Oxysterol-binding protein (OSBP), Chlorocebus sabaeus [A0A0D9R198]

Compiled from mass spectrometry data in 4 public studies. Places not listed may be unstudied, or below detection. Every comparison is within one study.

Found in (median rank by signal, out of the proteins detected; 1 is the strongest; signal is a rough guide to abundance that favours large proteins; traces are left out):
Vero E6 cells (Chlorocebus sabaeus with Severe acute respiratory syndrome coronavirus 2)  rank 1400 of 4400 (3 studies, 1400 to 2200)
Vero E6 cells  rank 1700 of 5100 (2 studies, 1300 to 2000)
COS-7 cells  rank 3500 of 7900 (1 study)